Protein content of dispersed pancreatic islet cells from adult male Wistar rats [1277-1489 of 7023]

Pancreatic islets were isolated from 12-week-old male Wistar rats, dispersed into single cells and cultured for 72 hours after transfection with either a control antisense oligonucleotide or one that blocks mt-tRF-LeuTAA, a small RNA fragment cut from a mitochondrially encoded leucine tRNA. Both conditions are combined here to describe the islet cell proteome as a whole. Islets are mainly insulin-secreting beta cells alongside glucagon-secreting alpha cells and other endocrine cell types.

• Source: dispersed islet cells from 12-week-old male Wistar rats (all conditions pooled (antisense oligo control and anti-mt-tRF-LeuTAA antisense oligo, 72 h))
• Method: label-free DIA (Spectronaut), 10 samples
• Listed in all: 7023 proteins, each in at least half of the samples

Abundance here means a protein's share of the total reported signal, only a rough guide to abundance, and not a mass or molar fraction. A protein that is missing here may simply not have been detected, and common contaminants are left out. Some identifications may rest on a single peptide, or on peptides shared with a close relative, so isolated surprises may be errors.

1277. Ndufb5 Complex I-SGDH [D4A565] [0.013%]
1278. Arhgef12 Rho guanine nucleotide exchange factor 12 [A0A0G2K860] [0.013%]
1279. Hdgf Hepatoma-derived growth factor [Q8VHK7] [0.013%]
1280. Eif2ak2 Interferon-induced, double-stranded RNA-activated protein kinase [Q63184] [0.013%]
1281. Cul3 Cullin-3 [B5DF89] [0.013%]
1282. Actr1b ARP1 actin-related protein 1 homolog B (Yeast) [B2RYJ7] [0.013%]
1283. Tcea1 Transcription elongation factor A protein 1 [Q4KLL0] [0.013%]
1284. Aldh1l2 10-formyltetrahydrofolate dehydrogenase [D3ZTP0] [0.013%]
1285. Ogdhl 2-oxoglutarate dehydrogenase-like, mitochondrial [D3ZQD3] [0.013%]
1286. Sec24a SEC24 homolog A, COPII coat complex component [D3ZZA8] [0.013%]
1287. Ndufb9 Complex I-B22 [B2RYW3] [0.013%]
1288. Fxr2 FMR1 autosomal homolog 2 [B1H2A6] [0.013%]
1289. Chchd3 Coiled-coil-helix-coiled-coil-helix domain containing 3 (Predicted), isoform CRA_a [D3ZUX5] [0.013%]
1290. Ptpn11 Tyrosine-protein phosphatase non-receptor type 11 [P41499] [0.013%]
1291. Tnks1bp1 Tankyrase 1-binding protein 1 [D3ZF26] [0.013%]
1292. Enpp5 Ectonucleotide pyrophosphatase/phosphodiesterase family member 5 [P84039] [0.013%]
1293. Sh3bgrl SH3 domain-binding glutamic acid-rich-like protein [B5DFD8] [0.013%]
1294. Myo18a Unconventional myosin-XVIIIa [D3ZFD0] [0.013%]
1295. Mtpn Myotrophin [P62775] [0.013%]
1296. Idh3B Isocitrate dehydrogenase [NAD] subunit beta, mitochondrial [Q68FX0] [0.013%]
1297. Ubl7 Bone marrow stromal cell-derived ubiquitin-like protein [Q6AY24] [0.013%]
1298. Rdh16 Retinol dehydrogenase 16 [P50170] [0.013%]
1299. Ppme1 Protein phosphatase methylesterase 1 [Q4FZT2] [0.013%]
1300. Pfdn2 Prefoldin subunit 2 [B0BN18] [0.013%]
1301. Gfpt2 Glutamine--fructose-6-phosphate aminotransferase [isomerizing] 2 [Q4KMC4] [0.013%]
1302. Bclaf1 BCL2-associated transcription factor 1, isoform CRA_a [B1WC16] [0.013%]
1303. Flot1 Flotillin-1 [Q9Z1E1] [0.013%]
1304. Hagh Hydroxyacyl glutathione hydrolase [F1LQI1] [0.012%]
1305. Nudcd1 NudC domain-containing protein 1 [F7F163] [0.012%]
1306. LOC100912478 Vacuolar ATPase assembly integral membrane protein VMA21 [D3ZM03] [0.012%]
1307. Vti1b Vesicle transport through interaction with t-SNAREs homolog 1B [P58200] [0.012%]
1308. Ifi47 Interferon gamma-inducible protein 47 [F1MAC0] [0.012%]
1309. Pitpnb Phosphatidylinositol transfer protein beta isoform [P53812] [0.012%]
1310. Map1s Microtubule-associated protein 1S [P0C5W1] [0.012%]
1311. Klhdc3 Kelch domain-containing protein 3 [Q6AYI2] [0.012%]
1312. Nceh1 Neutral cholesterol ester hydrolase 1 [B2GV54] [0.012%]
1313. Gnaq Guanine nucleotide binding protein, alpha q polypeptide, isoform CRA_a [D4AE68] [0.012%]
1314. Sorbs1 Sorbin and SH3 domain-containing protein 1 [F1M865] [0.012%]
1315. Anxa7 Annexin [Q6IRJ7] [0.012%]
1316. Dhx30 ATP-dependent RNA helicase DHX30 [Q5BJS0] [0.012%]
1317. Necap1 Adaptin ear-binding coat-associated protein 1 [P69682] [0.012%]
1318. Sec61b Protein transport protein Sec61 subunit beta [B2RZD1] [0.012%]
1319. Tbl2 RCG21429, isoform CRA_b [A0A096MJZ2] [0.012%]
1320. Gfpt1 Glutamine--fructose-6-phosphate aminotransferase [isomerizing] 1 [P82808] [0.012%]
1321. Hdhd2 Immediate early response 3-interacting protein 1 [Q6QI86] [0.012%]
1322. Elob Elongin-B [P62870] [0.012%]
1323. Ppa2 Inorganic diphosphatase [D4A830] [0.012%]
1324. Ech1 Delta(3,5)-Delta(2,4)-dienoyl-CoA isomerase, mitochondrial [Q62651] [0.012%]
1325. Hnrnpll Heterogeneous nuclear ribonucleoprotein L-like [D4A3E1] [0.012%]
1326. Erap1 Endoplasmic reticulum aminopeptidase 1 [Q9JJ22] [0.012%]
1327. Nudt21 Cleavage and polyadenylation specificity factor subunit 5 [Q4KM65] [0.012%]
1328. Pygb Alpha-1,4 glucan phosphorylase [G3V6Y6] [0.012%]
1329. Selenof Selenoprotein F [Q923V8] [0.012%]
1330. Eif4a3 Eukaryotic initiation factor 4A-III [Q3B8Q2] [0.012%]
1331. Appl1 Adaptor protein, phosphotyrosine-interacting with PH domain and leucine zipper 1 [D3ZWA8] [0.012%]
1332. Flii FLII, actin-remodeling protein [Q5RKI5] [0.012%]
1333. M0R7E6 Arsenite-resistance protein 2 [0.012%]
1334. Usp15 Ubiquitin carboxyl-terminal hydrolase [A0A0A0MY07] [0.012%]
1335. Eif4b Eukaryotic translation initiation factor 4B [Q5RKG9] [0.012%]
1336. Mesd LRP chaperone MESD [Q5U2R7] [0.012%]
1337. Impdh2 Inosine-5'-monophosphate dehydrogenase 2 [E9PU28] [0.012%]
1338. Prpf40a Pre-mRNA processing factor 40 homolog A (Yeast) (Predicted) [D3ZJ92] [0.012%]
1339. Rab3c Ras-related protein Rab-3C [P62824] [0.012%]
1340. Pde12 2',5'-phosphodiesterase 12 [Q6AXQ5] [0.012%]
1341. Snrpg Small nuclear ribonucleoprotein G [B5DEP7] [0.012%]
1342. Ppp6r3 Protein phosphatase 6, regulatory subunit 3 [D3ZBT9] [0.012%]
1343. Man2c1 Alpha-mannosidase [Q5M9I2] [0.012%]
1344. Cdc5l Cell division cycle 5-like protein [O08837] [0.012%]
1345. Ctsl Procathepsin L [P07154] [0.012%]
1346. Lrrc8d Volume-regulated anion channel subunit LRRC8D [Q5U308] [0.012%]
1347. Mlkl Mixed lineage kinase domain-like pseudokinase [D3ZKP6] [0.012%]
1348. Dlg1 Disks large homolog 1 [A0A0G2K1M2] [0.012%]
1349. Acot2 Acyl-coenzyme A thioesterase 2, mitochondrial [O55171] [0.012%]
1350. Gng12 Guanine nucleotide-binding protein subunit gamma [G3V6P8] [0.012%]
1351. Micu2 Calcium uptake protein 2, mitochondrial [F1LMJ8] [0.012%]
1352. Rps6ka1 Ribosomal protein S6 kinase [F1LXV0] [0.012%]
1353. Cd81 Tetraspanin [Q6P9V1] [0.012%]
1354. Fbl rRNA 2'-O-methyltransferase fibrillarin [P22509] [0.012%]
1355. Hacd3 Very-long-chain (3R)-3-hydroxyacyl-CoA dehydratase [D4ABI7] [0.012%]
1356. Ddx23 RNA helicase [G3V9M1] [0.012%]
1357. Itfg1 Itfg1 protein [Q5U355] [0.012%]
1358. Skp1 S-phase kinase-associated protein 1 [Q6PEC4] [0.012%]
1359. Mapre3 Microtubule-associated protein RP/EB family member 3 [Q5XIT1] [0.012%]
1360. Memo1 Protein MEMO1 [Q4QQR9] [0.012%]
1361. Tes Testin [Q2LAP6] [0.012%]
1362. Alcam CD166 antigen [O35112] [0.012%]
1363. Fam98a Protein FAM98A [Q5FWT1] [0.012%]
1364. Scrn1 Secernin-1 [Q6AY84] [0.012%]
1365. Tom1l2 Target of myb1-like 2 membrane-trafficking protein [A0A0G2K9L2] [0.012%]
1366. Ndufa12 NADH dehydrogenase [ubiquinone] 1 alpha subcomplex subunit 12 [F1LXA0] [0.012%]
1367. Zmpste24 CAAX prenyl protease [D4A5K6] [0.012%]
1368. Fxr1 RNA-binding protein FXR1 [Q5XI81] [0.012%]
1369. Agfg1 Arf-GAP domain and FG repeat-containing protein 1 [Q4KLH5] [0.012%]
1370. Tbca Tubulin-specific chaperone A [Q6PEC1] [0.012%]
1371. Sumo3 Small ubiquitin-related modifier 3 [Q5XIF4] [0.012%]
1372. Gmds GDP-D-mannose dehydratase [Q3MHS7] [0.012%]
1373. Pacc1 Proton-activated chloride channel [Q66H28] [0.012%]
1374. Ddx46 Probable ATP-dependent RNA helicase DDX46 [Q62780] [0.012%]
1375. Git1 ARF GTPase-activating protein GIT1 [Q9Z272] [0.012%]
1376. Nisch Nischarin [Q4G017] [0.012%]
1377. Ank3 Ankyrin-3 [A0A0G2K1Q7] [0.012%]
1378. App Amyloid-beta precursor protein [P08592] [0.012%]
1379. Ndufs7 Complex I-20kD [Q5RJN0] [0.012%]
1380. Ugp2 UTP--glucose-1-phosphate uridylyltransferase [Q4V8I9] [0.011%]
1381. Mthfd2 Methenyltetrahydrofolate cyclohydrolase [D4A1Y5] [0.011%]
1382. Ide Insulin-degrading enzyme [P35559] [0.011%]
1383. Tspan6 Tetraspanin [B0BN20] [0.011%]
1384. Fkbp4 Peptidyl-prolyl cis-trans isomerase FKBP4 [Q9QVC8] [0.011%]
1385. Ap3b1 AP-3 complex subunit beta [A0A0G2JWD6] [0.011%]
1386. Septin10 Septin-10 [Q5PQK1] [0.011%]
1387. Mycbp Myc-binding protein [D4A7F2] [0.011%]
1388. Gapvd1 GTPase-activating protein and VPS9 domains 1 [D4A022] [0.011%]
1389. Ipo7 Importin 7 [D4AE96] [0.011%]
1390. Grpel1 GrpE protein homolog 1, mitochondrial [P97576] [0.011%]
1391. Sqstm1 Sequestosome-1 [O08623] [0.011%]
1392. Cant1 Soluble calcium-activated nucleotidase 1 [Q8K4Y7] [0.011%]
1393. Vti1a Vesicle transport through interaction with t-SNAREs homolog 1A [F1M938] [0.011%]
1394. Snx12 Sorting nexin 12 [D4A719] [0.011%]
1395. Anp32e Acidic leucine-rich nuclear phosphoprotein 32 family member E [Q5XIE0] [0.011%]
1396. Sar1b Small COPII coat GTPase SAR1B [Q5HZY2] [0.011%]
1397. Parp14 Poly [ADP-ribose] polymerase [F1LZ05] [0.011%]
1398. Mpst 3-mercaptopyruvate sulfurtransferase [P97532] [0.011%]
1399. Efl1 Elongation factor-like GTPase 1 [D3ZXJ5] [0.011%]
1400. Hist2h2ab Histone H2A [D3ZWE0] [0.011%]
1401. Oxsr1 Non-specific serine/threonine protein kinase [D3ZUC9] [0.011%]
1402. Lpcat3 Lysophospholipid acyltransferase 5 [Q5FVN0] [0.011%]
1403. Entpd3 Ectonucleoside triphosphate diphosphohydrolase 3 [Q80Z26] [0.011%]
1404. Herc4 Probable E3 ubiquitin-protein ligase HERC4 [Q5PQN1] [0.011%]
1405. Pmpca Mitochondrial-processing peptidase subunit alpha [P20069] [0.011%]
1406. Aifm1 Apoptosis-inducing factor 1, mitochondrial [Q9JM53] [0.011%]
1407. Prkar2a cAMP-dependent protein kinase type II-alpha regulatory subunit [P12368] [0.011%]
1408. Tsn Component 3 of promoter of RISC [Q71SY3] [0.011%]
1409. St3gal6 Type 2 lactosamine alpha-2,3-sialyltransferase [P61943] [0.011%]
1410. Luc7l2 LUC7-like 2 (S. cerevisiae) [B2RYP6] [0.011%]
1411. Prmt1 Protein arginine N-methyltransferase 1 [Q63009] [0.011%]
1412. Hspa13 Heat shock 70 kDa protein 13 [O35162] [0.011%]
1413. Gsn Gelsolin [Q68FP1] [0.011%]
1414. Stard5 Similar to StAR-related protein 1-4E (Predicted), isoform CRA_a [D3ZN38] [0.011%]
1415. H1-0 Histone H1.0 [P43278] [0.011%]
1416. Psma3 Proteasome subunit alpha type-3 [P18422] [0.011%]
1417. RGD1311744 Similar to RIKEN cDNA 5830475I06 [D4A1U8] [0.011%]
1418. Csnk2a1 Casein kinase II subunit alpha [P19139] [0.011%]
1419. Purb Transcriptional regulator protein Pur-beta [Q68A21] [0.011%]
1420. Tmem43 Transmembrane protein 43 [Q5XIP9] [0.011%]
1421. Blvra Biliverdin reductase A [P46844] [0.011%]
1422. Gda Guanine deaminase [Q9JKB7] [0.011%]
1423. S100a4 Protein S100-A4 [P05942] [0.011%]
1424. Nagk N-acetyl-D-glucosamine kinase [P81799] [0.011%]
1425. Ubtf Nucleolar transcription factor 1 [P25977] [0.011%]
1426. Lin7c Protein lin-7 homolog C [Q792I0] [0.011%]
1427. Bphl Biphenyl hydrolase-like [Q3B8N9] [0.011%]
1428. Washc5 WASH complex subunit 5 [F1M1B3] [0.011%]
1429. Napg NSF attachment protein gamma [A0A0G2K350] [0.011%]
1430. LOC103694869 Isochorismatase domain-containing protein 1 [F2Z3T7] [0.011%]
1431. Sart3 Spliceosome-associated factor 3, U4/U6 recycling protein [D3ZAS8] [0.011%]
1432. Dazap1 DAZ associated protein 1, isoform CRA_a [Q4KLZ3] [0.011%]
1433. Atad1 Outer mitochondrial transmembrane helix translocase [Q505J9] [0.011%]
1434. Rbbp7 Histone-binding protein RBBP7 [Q71UF4] [0.011%]
1435. Wif1 Wnt inhibitory factor 1 [Q6IN38] [0.011%]
1436. Cmpk2 Cytidine/uridine monophosphate kinase 2 [D3ZC63] [0.011%]
1437. Decr1 2,4-dienoyl-CoA reductase [(3E)-enoyl-CoA-producing], mitochondrial [Q64591] [0.011%]
1438. Ap1m2 AP-1 complex subunit mu-2 [D3ZRP6] [0.011%]
1439. Gart Trifunctional purine biosynthetic protein adenosine-3 [G3V918] [0.011%]
1440. Son SON DNA and RNA-binding protein [F1MAQ7] [0.011%]
1441. Arf4 ADP-ribosylation factor 4 [P61751] [0.011%]
1442. Fam3c Protein FAM3C [Q810F4] [0.011%]
1443. Ddah1 N(G),N(G)-dimethylarginine dimethylaminohydrolase 1 [O08557] [0.011%]
1444. Lad1 Ladinin-1 [G3V779] [0.011%]
1445. Aimp2 Aminoacyl tRNA synthase complex-interacting multifunctional protein 2 [Q32PX2] [0.011%]
1446. Gcat Glycine C-acetyltransferase [A0A0G2K2Q2] [0.011%]
1447. Hibch 3-hydroxyisobutyryl-CoA hydrolase, mitochondrial [Q5XIE6] [0.011%]
1448. Sorbs2 Sorbin and SH3 domain-containing protein 2 [O35413] [0.011%]
1449. Yipf5 Protein YIPF5 [Q5XID0] [0.011%]
1450. Alyref Aly/REF export factor [D3ZXH7] [0.011%]
1451. Sgsm3 Small G protein signaling modulator 3 [Q6P6R7] [0.011%]
1452. Aip AH receptor-interacting protein [Q5FWY5] [0.011%]
1453. Sgta Small glutamine-rich tetratricopeptide repeat-containing protein alpha [O70593] [0.011%]
1454. Nutf2 Nuclear transport factor 2 [P61972] [0.011%]
1455. Syap1 Synapse associated protein 1, isoform CRA_a [F7F350] [0.011%]
1456. Sh3glb1 Endophilin-B1 [Q6AYE2] [0.011%]
1457. M6pr Cation-dependent mannose-6-phosphate receptor [Q6AY20] [0.011%]
1458. Shtn1 Shootin-1 [A0MZ67] [0.011%]
1459. Cog2 Component of oligomeric Golgi complex 2 [D3ZT01] [0.011%]
1460. Nup210 Nuclear pore membrane glycoprotein 210 [P11654] [0.011%]
1461. Ddx42 RNA helicase [D4A031] [0.011%]
1462. Cd47 Integrin-associated protein [A0A0G2JTH4] [0.011%]
1463. Impdh1 Inosine-5'-monophosphate dehydrogenase 1 [D3ZLZ7] [0.011%]
1464. Ube2d3 Ubiquitin-conjugating enzyme E2 D3 [P61078] [0.011%]
1465. Htatip2 HIV-1 Tat interactive protein 2 [A0A0G2QC15] [0.011%]
1466. Cdc42bpa Serine/threonine-protein kinase MRCK alpha [O54874] [0.011%]
1467. Eci2 Enoyl-CoA delta isomerase 2 [Q5XIC0] [0.011%]
1468. Uba2 SUMO-activating enzyme subunit 2 [F1LS72] [0.011%]
1469. Smarca5 SWI/SNF related, matrix associated, actin dependent regulator of chromatin, subfamily a, member 5 (Predicted), isoform CRA_a [F1LNL2] [0.011%]
1470. Ufc1 Ubiquitin-fold modifier-conjugating enzyme 1 [Q6BBI8] [0.011%]
1471. Rab5c RAB5C, member RAS oncogene family [B0BNK1] [0.011%]
1472. Acp2 Acid phosphatase 2, lysosomal [Q642D2] [0.011%]
1473. Lypla1 Acyl-protein thioesterase 1 [P70470] [0.011%]
1474. Dctn3 Dynactin subunit 3 [D4A1B8] [0.011%]
1475. Acat2 Acetyl-CoA acetyltransferase, cytosolic [Q5XI22] [0.011%]
1476. Psma2 Proteasome subunit alpha type-2 [P17220] [0.011%]
1477. Pttg1ip Pituitary tumor-transforming gene 1 protein-interacting protein [Q6P767] [0.011%]
1478. Pnp Purine nucleoside phosphorylase [P85973] [0.01%]
1479. Lsr Lipolysis-stimulated lipoprotein receptor [Q9WU74] [0.01%]
1480. Apmap Adipocyte plasma membrane-associated protein [Q7TP48] [0.01%]
1481. Esyt2 Extended synaptotagmin 2 [D3ZJ32] [0.01%]
1482. Psma4 Proteasome subunit alpha type-4 [P21670] [0.01%]
1483. Mt-atp8 ATP synthase F(0) complex subunit 8 [P11608] [0.01%]
1484. Dhrs1 Dehydrogenase/reductase (SDR family) member 1 [Q6AXY8] [0.01%]
1485. Abi1 Abl interactor 1 [Q9QZM5] [0.01%]
1486. Cog7 Conserved oligomeric Golgi complex subunit 7 [Q3T1G7] [0.01%]
1487. Rprd1b Regulation of nuclear pre-mRNA domain-containing 1B [B5DEK0] [0.01%]
1488. Tpp1 Tripeptidyl-peptidase 1 [Q9EQV6] [0.01%]
1489. Abcc3 ATP-binding cassette sub-family C member 3 [O88563] [0.01%]